Title: rab-5 (RAB family), Caenorhabditis elegans

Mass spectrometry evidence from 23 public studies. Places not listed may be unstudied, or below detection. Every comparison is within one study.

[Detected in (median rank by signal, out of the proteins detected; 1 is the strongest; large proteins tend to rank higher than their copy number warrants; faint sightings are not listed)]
  dauer larva  no. 620 of 3100 (1 study)
  larva  no. 750 of 3300 (1 study)
  intestine  no. 720 of 2100 (1 study)
  whole organism  no. 1100 of 4100 (6 studies, 480 to 2200)
  whole body  no. 1200 of 5100 (5 studies, 1000 to 1700)
  gonad  no. 900 of 2500 (1 study)
  embryo  no. 870 of 1900 (1 study)
  adult worm  no. 1100 of 2100 (1 study)
  whole animal  no. 1800 of 4700 (4 studies, 1300 to 3000)
  young adult  no. 2000 of 5200 (2 studies, 1300 to 2600)
  L4 larva  no. 1100 of 1700 (1 study)

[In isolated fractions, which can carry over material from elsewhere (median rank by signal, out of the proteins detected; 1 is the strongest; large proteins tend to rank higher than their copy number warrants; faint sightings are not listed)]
  whole-animal lysate, insoluble fraction  no. 620 of 2700 (1 study)
  whole-animal lysate, soluble fraction  no. 1000 of 4000 (1 study)

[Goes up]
  mobility class C vs mobility class B — single whole aged Caenorhabditis elegans worms — 2× (n=10)
  day 5 vs day 1 of adulthood, wild type — whole adult C. elegans worms — 1.5× (n=4)

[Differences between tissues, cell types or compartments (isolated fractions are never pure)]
  gonad vs intestine, single-worm tissue — Caenorhabditis elegans — 1.9× lower (n=6)
  gonad vs intestine, tissue pooled from five worms — Caenorhabditis elegans — 1.8× lower (n=4)
  gonad vs intestine — Caenorhabditis elegans — 2× lower (n=3)